## Liver acylcarnitine profile of mice lacking both the hepatic insulin receptor and FoxO1, after a glucose load

Mice lacking both the insulin receptor and the transcription factor FoxO1 in liver (LIRFKO) were fasted for 18 hours, given 2 g/kg 13C-labelled glucose intraperitoneally, and killed an hour later. In hepatocytes, insulin signalling normally switches off FoxO1, which drives gluconeogenic gene expression. Deleting FoxO1 tests how much of the defect from losing the insulin receptor acts through this factor. A targeted LC-MS/MS panel measured free carnitine and its acyl esters.

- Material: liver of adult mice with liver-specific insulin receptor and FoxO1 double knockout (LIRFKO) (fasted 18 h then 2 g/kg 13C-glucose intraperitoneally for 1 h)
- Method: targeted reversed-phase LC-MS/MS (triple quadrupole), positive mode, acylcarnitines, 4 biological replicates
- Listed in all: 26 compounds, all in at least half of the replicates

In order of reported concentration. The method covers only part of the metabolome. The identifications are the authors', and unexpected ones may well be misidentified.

1. CAR 2:0
2. Carnitine
3. CAR 3:0
4. CAR 16:0
5. CAR 18:1
6. CAR 16:1
7. CAR 18:2
8. Isovalerylcarnitine
9. CAR 14:0
10. CAR 14:1
11. CAR 4:0
12. CAR 18:2;OH
13. CAR 16:0;OH
14. CAR 10:0
15. CAR 20:4
16. CAR 12:0
17. CAR 20:2
18. CAR 6:0
19. CAR 14:2
20. CAR 12:1
21. CAR 8:0
22. CAR 14:0;OH
23. CAR 10:1
24. CAR 12:0;OH
25. CAR 20:3
26. CAR 8:1

Acetylcarnitine and free carnitine together account for almost all of the measured pool, in roughly equal amounts. Propionylcarnitine and the long-chain palmitoyl, oleoyl and palmitoleoyl carnitines are the next most abundant.